Title: Proteasome subunit beta (PF3D7_1470900) in Plasmodium falciparum

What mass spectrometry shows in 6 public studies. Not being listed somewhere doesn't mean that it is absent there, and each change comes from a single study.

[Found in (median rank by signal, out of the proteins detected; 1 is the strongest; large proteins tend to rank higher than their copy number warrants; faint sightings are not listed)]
* stage V gametocytes  #110 of 2300 (1 study)
* asexual blood stage (Plasmodium falciparum with Homo sapiens)  #220 of 5900 (1 study)
* cultured cells  #380 of 3800 (2 studies, 330 to 430)
* gametocytes  #780 of 4300 (1 study)
* cultured cells (Plasmodium falciparum with Homo sapiens)  #1100 of 2500 (1 study)

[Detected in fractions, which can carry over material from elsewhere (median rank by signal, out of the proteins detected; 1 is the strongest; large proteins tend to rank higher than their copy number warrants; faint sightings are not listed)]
* gametocytes, 45-60% sucrose fraction  #360 of 1700 (1 study)
* gametocytes, 25-35% sucrose fraction  #380 of 1600 (1 study)
* gametocytes, 35-45% sucrose fraction  #420 of 1700 (1 study)

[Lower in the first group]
* Plasmodium falciparum parasites in cultured human red blood cells, whole cell lysate | GID2 knockout vs wild type | 1.7× (n=5)
* Plasmodium falciparum IGP2 gametocytes in cultured human red blood cells | DPL deletion vs wild type, day 12 | 1.5× (n=4)